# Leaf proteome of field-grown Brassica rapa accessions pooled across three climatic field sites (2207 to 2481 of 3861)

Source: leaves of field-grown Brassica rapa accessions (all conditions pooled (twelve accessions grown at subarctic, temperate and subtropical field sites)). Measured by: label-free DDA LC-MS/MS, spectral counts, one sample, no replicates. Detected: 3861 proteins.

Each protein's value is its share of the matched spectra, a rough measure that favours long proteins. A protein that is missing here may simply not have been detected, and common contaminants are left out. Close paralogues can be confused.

| gene or accession | protein name | abundance (ppm) |
| --- | --- | --- |
| XP_009133135.1 | RNA-binding protein CP29B, chloroplastic | 43 |
| XP_009110592.1 | methionine aminopeptidase 1B, chloroplastic | 43 |
| XP_009151567.1 | chaperone protein ClpC2, chloroplastic | 43 |
| XP_009138388.1 | phospholipase D delta | 43 |
| XP_009132480.1 | protein BOBBER 1 | 43 |
| XP_009115694.1 | probable 2-oxoglutarate-dependent dioxygenase At3g50210 | 42 |
| XP_009104287.1 | peroxisomal membrane protein 11E | 42 |
| XP_018510307.2 | probable methyltransferase PMT24 isoform X1 | 42 |
| XP_009151192.2 | probable histone H2A.5 | 42 |
| XP_009128235.1 | indole glucosinolate O-methyltransferase 4 | 42 |
| XP_009137959.1 | eukaryotic translation initiation factor | 42 |
| XP_009134146.3 | alkaline/neutral invertase CINV2 | 42 |
| XP_009146392.1 | GDSL esterase/lipase 4 | 42 |
| XP_009119172.1 | peroxidase 3 | 42 |
| XP_009113203.1 | 1,4-dihydroxy-2-naphthoyl-CoA synthase, peroxisomal | 42 |
| XP_009112126.1 | dicarboxylate transporter 2.1, chloroplastic | 42 |
| XP_009101582.1 | 26S proteasome non-ATPase regulatory subunit 13 homolog A isoform X1 | 42 |
| XP_009103240.1 | UDP-glycosyltransferase 85A1 isoform X1 | 42 |
| XP_033148691.1 | uroporphyrinogen decarboxylase 1, chloroplastic isoform X1 | 42 |
| XP_009120711.1 | NAD(P)H-quinone oxidoreductase subunit U, chloroplastic | 42 |
| XP_033133578.1 | alpha-glucan water dikinase 1, chloroplastic isoform X1 | 42 |
| XP_009148355.1 | dynamin-2A isoform X2 | 41 |
| XP_009151494.1 | probable carboxylesterase 12 | 41 |
| XP_009138861.1 | eukaryotic translation initiation factor 4G isoform X1 | 41 |
| XP_009105750.1 | MLP-like protein 43 | 41 |
| XP_009110842.1 | calreticulin-2 | 41 |
| XP_009115486.1 | AP-1 complex subunit gamma-1 | 41 |
| XP_009146585.2 | phosphoglycerate kinase 1, chloroplastic | 41 |
| XP_009116407.2 | protein STRICTOSIDINE SYNTHASE-LIKE 9 | 41 |
| XP_009112202.1 | probable pectin methylesterase CGR3 | 41 |
| XP_033142645.1 | mannose-1-phosphate guanylyltransferase 1 | 41 |
| XP_033135428.1 | serine/threonine-protein phosphatase BSL2 | 41 |
| XP_009102383.1 | eukaryotic translation initiation factor 1A | 41 |
| XP_009120394.1 | uncharacterized protein LOC103845311 | 41 |
| XP_009130894.2 | anthranilate synthase alpha subunit 1, chloroplastic isoform X1 | 41 |
| XP_009137856.1 | thioredoxin-like 2-2, chloroplastic | 41 |
| XP_009128755.2 | 60S ribosomal protein L28-2 | 41 |
| XP_009119834.1 | uncharacterized protein LOC103844776 | 41 |
| XP_009148067.1 | preprotein translocase subunit SECE1 | 41 |
| XP_033136060.1 | sm-like protein LSM6A | 41 |
| XP_009112019.1 | 21 kDa protein | 41 |
| XP_009105977.2 | GDP-L-fucose synthase 1 | 41 |
| XP_009130122.1 | serine carboxypeptidase-like 34 | 41 |
| XP_009116767.2 | fasciclin-like arabinogalactan protein 10 | 41 |
| XP_009110869.1 | probable histone H2AXa | 41 |
| XP_009144367.1 | mitochondrial import inner membrane translocase subunit TIM10 isoform X1 | 41 |
| XP_009148722.1 | uncharacterized protein LOC103872129 | 41 |
| XP_009150721.1 | small nuclear ribonucleoprotein E | 41 |
| XP_033143741.1 | COP1-interactive protein 1 | 41 |
| XP_009123186.1 | aminoacylase-1 | 41 |
| XP_009134425.1 | cullin-1 | 41 |
| XP_009149258.2 | eukaryotic peptide chain release factor GTP-binding subunit ERF3A | 41 |
| XP_009147397.2 | cystathionine gamma-synthase 1, chloroplastic | 41 |
| XP_009120886.1 | cinnamoyl-CoA reductase 1 | 41 |
| XP_009118167.1 | serine--tRNA ligase, chloroplastic/mitochondrial isoform X1 | 41 |
| XP_009125739.1 | translation factor GUF1 homolog, chloroplastic | 41 |
| XP_033130301.1 | serine carboxypeptidase-like 10 isoform X2 | 41 |
| XP_009124230.1 | ER membrane protein complex subunit 10 | 40 |
| XP_009118318.1 | cinnamoyl-CoA reductase 1 | 40 |
| XP_009116229.2 | very-long-chain enoyl-CoA reductase | 40 |
| XP_009133328.1 | probable acetyltransferase NATA1-like | 40 |
| XP_009103978.1 | ferritin-3, chloroplastic | 40 |
| XP_009101456.1 | ATP synthase subunit delta', mitochondrial | 40 |
| XP_009130695.1 | RGG repeats nuclear RNA binding protein B | 40 |
| XP_009113445.1 | stromal processing peptidase, chloroplastic | 40 |
| XP_033147489.1 | chaperonin 60 subunit beta 2, chloroplastic isoform X1 | 40 |
| XP_009141988.2 | putative methyltransferase DDB_G0268948 | 40 |
| XP_009121465.1 | uncharacterized protein LOC103846311 | 40 |
| XP_009110236.1 | glycine-rich cell wall structural protein 1.0 | 40 |
| XP_018514985.1 | fatty-acid-binding protein 3, chloroplastic isoform X1 | 40 |
| XP_009124038.1 | cysteine-rich receptor-like protein kinase 10 | 40 |
| XP_009121421.2 | protein EXPORTIN 1A | 40 |
| XP_018509300.1 | apoptotic chromatin condensation inducer in the nucleus | 40 |
| XP_009118618.1 | probable inactive receptor kinase At3g02880 | 40 |
| XP_009133859.1 | tropinone reductase homolog At2g29310 | 40 |
| XP_009111344.1 | chitinase 10 | 40 |
| XP_033136677.1 | serine carboxypeptidase-like 10 isoform X1 | 40 |
| XP_009117132.1 | apolipoprotein A-IV | 40 |
| XP_009122022.1 | aspartyl protease family protein At5g10770 | 39 |
| XP_009106022.1 | uncharacterized protein LOC103831839 isoform X1 | 39 |
| XP_009107670.2 | cytochrome b561 and DOMON domain-containing protein At4g12980, partial | 39 |
| XP_009102612.1 | uricase | 39 |
| XP_033145361.1 | acetyl-coenzyme A synthetase, chloroplastic/glyoxysomal isoform X1 | 39 |
| XP_009120513.1 | histone H2B.11 | 39 |
| XP_009122307.1 | polygalacturonase inhibitor 2 | 39 |
| XP_009137315.1 | glutamate--cysteine ligase, chloroplastic | 39 |
| XP_009128156.1 | prolyl endopeptidase | 39 |
| XP_009121909.1 | diaminopimelate decarboxylase 2, chloroplastic | 39 |
| XP_009120693.1 | protein STRICTOSIDINE SYNTHASE-LIKE 3 | 39 |
| XP_009150687.1 | uncharacterized protein LOC103874035 isoform X2 | 39 |
| XP_009130751.1 | protein SLOW GREEN 1, chloroplastic | 39 |
| XP_009104931.1 | cyclase-like protein 2 | 39 |
| XP_009104003.1 | quinone oxidoreductase-like protein 2 homolog | 39 |
| XP_009111941.1 | glutathione synthetase, chloroplastic isoform X1 | 39 |
| XP_009131381.1 | mitochondrial phosphate carrier protein 3, mitochondrial | 39 |
| XP_009114027.1 | trafficking protein particle complex subunit 3 | 39 |
| XP_009115359.1 | berberine bridge enzyme-like 7 | 39 |
| XP_009146935.1 | uncharacterized protein At4g15545 isoform X1 | 39 |
| XP_009123676.1 | prostaglandin E synthase 2 | 39 |
| XP_033135868.1 | elongation factor 1-alpha 1 | 38 |
| XP_009114550.1 | UPF0051 protein ABCI8, chloroplastic | 38 |
| XP_009116128.1 | endochitinase EP3 | 38 |
| XP_009105683.1 | pyruvate dehydrogenase E1 component subunit alpha-2, mitochondrial | 38 |
| XP_018513276.1 | porphobilinogen deaminase, chloroplastic | 38 |
| XP_033135192.1 | NADH dehydrogenase [ubiquinone] iron-sulfur protein 4, mitochondrial isoform X2 | 38 |
| XP_009108192.1 | translation initiation factor IF-1, chloroplastic | 38 |
| XP_009116262.1 | delta-1-pyrroline-5-carboxylate synthase B | 38 |
| XP_009137164.1 | uncharacterized protein LOC103861189 | 38 |
| XP_009127911.1 | blue copper protein | 38 |
| XP_009132070.1 | ABC transporter B family member 25, mitochondrial | 38 |
| XP_009134513.2 | mitochondrial adenine nucleotide transporter ADNT1 | 38 |
| XP_009143996.1 | membrane metalloprotease ARASP, chloroplastic | 38 |
| XP_009128146.1 | SKP1-like protein 1A | 38 |
| XP_033138594.1 | dolichyl-diphosphooligosaccharide--protein glycosyltransferase subunit STT3A | 38 |
| XP_009125726.1 | alpha-galactosidase 2 isoform X2 | 38 |
| XP_018509518.1 | adenylate kinase 5, chloroplastic isoform X1 | 38 |
| XP_009145124.1 | alkaline/neutral invertase CINV1 | 38 |
| XP_009145480.2 | clavaminate synthase-like protein At3g21360 | 38 |
| XP_009132739.2 | trans-cinnamate 4-monooxygenase | 37 |
| XP_009137140.1 | plasma membrane-associated cation-binding protein 1 | 37 |
| XP_009140744.2 | fe(3+)-Zn(2+) purple acid phosphatase 12 | 37 |
| XP_033147768.1 | UDP-glycosyltransferase 88A1 | 37 |
| XP_009127454.1 | microsomal glutathione S-transferase 3 | 37 |
| XP_009149667.1 | uncharacterized protein LOC103872987 | 37 |
| XP_009130920.1 | uncharacterized protein LOC103855661 isoform X1 | 37 |
| XP_009132898.1 | probable 2-oxoacid dependent dioxygenase | 37 |
| XP_009137263.1 | reticulon-like protein B1 | 37 |
| XP_009122336.1 | peptide methionine sulfoxide reductase A3 | 37 |
| XP_009110506.1 | cytochrome b-c1 complex subunit 6 | 37 |
| XP_009138719.2 | beta-glucosidase 10 | 37 |
| XP_009115136.1 | ferredoxin--NADP reductase, root isozyme 2, chloroplastic | 37 |
| XP_033132011.1 | NADP-dependent malic enzyme 4, chloroplastic | 37 |
| XP_009110954.1 | internal alternative NAD(P)H-ubiquinone oxidoreductase A1, mitochondrial | 37 |
| XP_009125760.1 | protein EXORDIUM-like 4 | 37 |
| XP_009134768.1 | flowering locus K homology domain | 37 |
| XP_009148614.1 | major latex allergen Hev b 5-like | 37 |
| XP_009137806.1 | protein LOW PSII ACCUMULATION 1, chloroplastic isoform X1 | 37 |
| XP_033138850.1 | dehydrodolichyl diphosphate synthase 2 | 37 |
| XP_009118492.2 | 1-aminocyclopropane-1-carboxylate oxidase homolog 3 isoform X1 | 37 |
| XP_009134701.1 | histidine--tRNA ligase, cytoplasmic | 37 |
| XP_009105889.1 | kunitz trypsin inhibitor 2 | 37 |
| XP_018514037.2 | pre-mRNA-processing-splicing factor 8A | 37 |
| XP_009109174.2 | DNA ligase 1 isoform X1 | 37 |
| XP_009148406.1 | early light-induced protein 2, chloroplastic | 37 |
| XP_009149489.1 | ATP sulfurylase 2 isoform X1 | 37 |
| XP_009144785.1 | sodium/calcium exchanger NCL | 37 |
| XP_009130440.1 | peroxidase 71 | 37 |
| XP_009111209.1 | probable desiccation-related protein LEA14 | 37 |
| XP_009116982.1 | ribosome-recycling factor, chloroplastic isoform X3 | 37 |
| XP_009119272.1 | 7-hydroxymethyl chlorophyll a reductase, chloroplastic | 37 |
| XP_009133340.2 | uncharacterized protein LOC103857846 | 36 |
| XP_009110142.2 | UDP-glycosyltransferase 85A5 | 36 |
| XP_009112488.1 | non-specific lipid-transfer protein 8 | 36 |
| XP_009142078.1 | phospholipase A1-IIdelta | 36 |
| XP_009143831.1 | protein CutA, chloroplastic | 36 |
| XP_009108958.1 | omega-6 fatty acid desaturase, chloroplastic | 36 |
| XP_009137874.1 | calcium-transporting ATPase 10, plasma membrane-type | 36 |
| XP_009144846.1 | nuclear pore complex protein NUP50A | 36 |
| XP_009125386.1 | uncharacterized protein LOC103850397 isoform X1 | 36 |
| XP_009120358.1 | cinnamoyl-CoA reductase 1 | 36 |
| XP_009103289.2 | epidermal growth factor receptor substrate 15-like 1 isoform X1 | 36 |
| XP_009101998.2 | riboflavin synthase | 36 |
| XP_009136548.1 | serine/threonine-protein kinase SRK2D | 36 |
| XP_033131748.1 | DNA damage-repair/toleration protein DRT100 | 36 |
| XP_009110390.1 | D-3-phosphoglycerate dehydrogenase 2, chloroplastic | 36 |
| XP_009128198.2 | eukaryotic translation initiation factor 5B | 36 |
| XP_009150755.2 | SEC1 family transport protein SLY1 | 36 |
| XP_009135412.1 | peptide-N4-(N-acetyl-beta-glucosaminyl)asparagine amidase A | 36 |
| XP_009147430.1 | alpha-dioxygenase 1 isoform X1 | 36 |
| XP_009133011.2 | glycine cleavage system H protein 2, mitochondrial | 36 |
| XP_009118102.2 | thylakoid lumenal protein TL20.3, chloroplastic | 36 |
| XP_009108499.1 | uncharacterized protein LOC103834190 | 36 |
| XP_009101606.1 | alcohol dehydrogenase-like 7 | 36 |
| XP_009148634.1 | protein CLMP1 | 36 |
| XP_009148107.1 | magnesium-chelatase subunit ChlD, chloroplastic | 36 |
| XP_009116689.1 | beta-glucosidase 16 isoform X1 | 36 |
| XP_009116263.1 | eukaryotic translation initiation factor 6-2 | 36 |
| XP_009118114.1 | plasma membrane-associated cation-binding protein 2-like | 36 |
| XP_009130988.1 | ribonuclease TUDOR 1 | 36 |
| XP_009109442.1 | probable ribosome-binding factor A, chloroplastic | 36 |
| XP_009122063.1 | ras-related protein RABA4a | 35 |
| XP_009126111.1 | thioredoxin F2, chloroplastic | 35 |
| XP_009128999.1 | farnesyl pyrophosphate synthase 2 | 35 |
| XP_018508079.1 | L-ascorbate oxidase homolog | 35 |
| XP_009117866.1 | UDP-arabinopyranose mutase 1 | 35 |
| XP_033132854.1 | probable LRR receptor-like serine/threonine-protein kinase At1g29720 isoform X1 | 35 |
| XP_018508722.2 | calcium-dependent protein kinase 5 | 35 |
| XP_009151031.2 | early nodulin-like protein 3 | 35 |
| XP_009140501.1 | HD domain-containing protein 2-like isoform X1 | 35 |
| XP_009108760.1 | methylcrotonoyl-CoA carboxylase beta chain, mitochondrial | 35 |
| XP_009134036.1 | pyridoxine/pyridoxamine 5'-phosphate oxidase 1, chloroplastic | 35 |
| XP_009130896.1 | probable zinc metalloprotease EGY2, chloroplastic isoform X1 | 35 |
| XP_009133504.1 | NADPH-dependent thioredoxin reductase 3 | 35 |
| XP_009128666.2 | osmotin-like protein OSM34 | 35 |
| XP_009130684.1 | light-harvesting complex-like protein OHP1, chloroplastic | 35 |
| XP_009124054.2 | uncharacterized protein LOC103848972 | 34 |
| XP_009134322.1 | peptide methionine sulfoxide reductase B5 | 34 |
| XP_009115348.1 | monothiol glutaredoxin-S15, mitochondrial | 34 |
| XP_009119288.1 | uncharacterized protein LOC103844246 | 34 |
| XP_009127216.1 | protein SAR DEFICIENT 4 | 34 |
| XP_009152099.1 | 50S ribosomal protein L15, chloroplastic | 34 |
| XP_009106248.2 | SKP1-like protein 1A isoform X1 | 34 |
| XP_009126926.1 | 60S ribosomal protein L31-3 | 34 |
| XP_009149811.1 | SNF1-related protein kinase regulatory subunit gamma-1 | 34 |
| XP_009128091.1 | isoflavone reductase homolog P3 | 34 |
| XP_009119230.1 | fatty acyl-CoA reductase 3 | 34 |
| XP_009133074.1 | uridine nucleosidase 1 isoform X1 | 34 |
| XP_009142088.1 | serine/threonine-protein phosphatase 5 isoform X3 | 34 |
| XP_009130462.1 | beta-D-xylosidase 4 | 34 |
| XP_009127465.1 | eukaryotic translation initiation factor 3 subunit J | 34 |
| XP_009115006.1 | bifunctional aspartokinase/homoserine dehydrogenase 1, chloroplastic | 34 |
| XP_009146050.1 | acetate/butyrate--CoA ligase AAE7, peroxisomal | 34 |
| XP_018510370.1 | histone deacetylase 5 isoform X4 | 34 |
| XP_009132550.1 | dihydrodipicolinate reductase-like protein CRR1, chloroplastic | 33 |
| XP_009128424.1 | N-terminal acetyltransferase A complex auxiliary subunit NAA15 | 33 |
| XP_009112826.1 | COP1-interactive protein 1 | 33 |
| XP_009134084.2 | tubulin beta-9 chain | 33 |
| XP_009142262.2 | beta-glucosidase 15 | 33 |
| XP_009117470.1 | clathrin light chain 1 | 33 |
| XP_009120586.1 | probable pyridoxal 5'-phosphate synthase subunit PDX2 | 33 |
| XP_009138391.1 | ras-related protein RABB1b | 33 |
| XP_009139476.1 | phosphoglucan phosphatase DSP4, chloroplastic | 33 |
| XP_009125074.1 | ubiquitin receptor RAD23d | 33 |
| XP_009134179.1 | cytochrome c-2 | 33 |
| XP_009118861.2 | protein mago nashi homolog | 33 |
| XP_009119053.1 | probable NADH dehydrogenase [ubiquinone] 1 alpha subcomplex subunit 12 isoform X1 | 33 |
| XP_009126298.1 | probable aspartic proteinase GIP2 | 33 |
| XP_009108157.1 | probable phospholipid hydroperoxide glutathione peroxidase 6, mitochondrial | 33 |
| XP_033146515.1 | uncharacterized protein LOC103863205 | 33 |
| XP_009115200.1 | prefoldin subunit 6 | 33 |
| XP_009120730.1 | costars family protein ST45-2 | 33 |
| XP_009132692.1 | mitochondrial import inner membrane translocase subunit TIM8 | 33 |
| XP_033139929.1 | cytochrome c oxidase copper chaperone 1 | 33 |
| XP_009105748.1 | protein C2-DOMAIN ABA-RELATED 7 | 33 |
| XP_009116020.2 | phenylalanine ammonia-lyase 2 | 33 |
| XP_009150377.1 | probable pectate lyase 22 | 33 |
| XP_009150681.1 | ruvB-like 2 | 33 |
| XP_009115191.1 | pyruvate dehydrogenase E1 component subunit beta-2, chloroplastic | 33 |
| XP_009107431.1 | proteasome subunit alpha type-1-B | 32 |
| XP_009145978.2 | putative 3,4-dihydroxy-2-butanone kinase | 32 |
| XP_009151584.1 | uncharacterized protein LOC103874911 | 32 |
| XP_009116436.2 | putative calcium-transporting ATPase 11, plasma membrane-type | 32 |
| XP_009126126.1 | ABC transporter F family member 1 | 32 |
| XP_009132972.2 | apoptosis inhibitor 5-like protein API5 isoform X2 | 32 |
| XP_009144650.1 | tyrosine aminotransferase | 32 |
| XP_009118992.3 | ran-binding protein 1 homolog a | 32 |
| XP_033144188.1 | leucine-rich repeat extensin-like protein 4 | 32 |
| XP_009106891.1 | protein YLS3 | 32 |
| XP_009107632.1 | cytochrome P450 83B1 | 32 |
| XP_009151631.1 | glucose-1-phosphate adenylyltransferase small subunit, chloroplastic | 32 |
| XP_009115882.1 | ERBB-3 BINDING PROTEIN 1 isoform X1 | 32 |
| XP_009104137.1 | peroxisomal isocitrate dehydrogenase | 32 |
| XP_009112682.1 | 60S ribosomal protein L13a-2 | 32 |
| XP_009112441.1 | phosphoserine aminotransferase 2, chloroplastic | 32 |
| XP_009134833.1 | 60S ribosomal protein L18-2 | 32 |
| XP_009130911.1 | binding partner of ACD11 1 isoform X1 | 32 |
| XP_009102048.1 | zinc finger CCCH domain-containing protein 21 | 32 |
| XP_009146141.1 | probable serine protease EDA2 | 32 |
| XP_033139292.1 | long chain acyl-CoA synthetase 1 | 32 |
| XP_009110297.2 | photosystem I chlorophyll a/b-binding protein 6, chloroplastic | 32 |
| XP_009101820.1 | COP9 signalosome complex subunit 4 | 32 |
| XP_009121809.2 | protein adenylyltransferase SelO | 32 |
| XP_009132578.1 | probable carotenoid cleavage dioxygenase 4, chloroplastic | 32 |
| XP_009150312.1 | putative low molecular weight protein-tyrosine-phosphatase slr0328 isoform X1 | 32 |
| XP_009147094.1 | wound-induced basic protein | 32 |
| XP_033129054.1 | phosphoenolpyruvate carboxykinase (ATP) | 32 |
| XP_009112871.1 | 30S ribosomal protein S6 alpha, chloroplastic | 32 |
| XP_009150970.1 | probable 6-phosphogluconolactonase 5 | 32 |
| XP_009106335.2 | thioredoxin Y1, chloroplastic | 32 |
| XP_009124332.1 | leucine-rich repeat protein 1 | 31 |
| XP_009149161.1 | ribokinase | 31 |
| XP_009124686.2 | thioredoxin-like protein CITRX, chloroplastic | 31 |
| XP_009105374.1 | universal stress protein A-like protein | 31 |
| XP_009123013.1 | uncharacterized protein LOC103847682 | 31 |
| XP_009149110.2 | protein HIGH CHLOROPHYLL FLUORESCENCE PHENOTYPE 173, chloroplastic | 31 |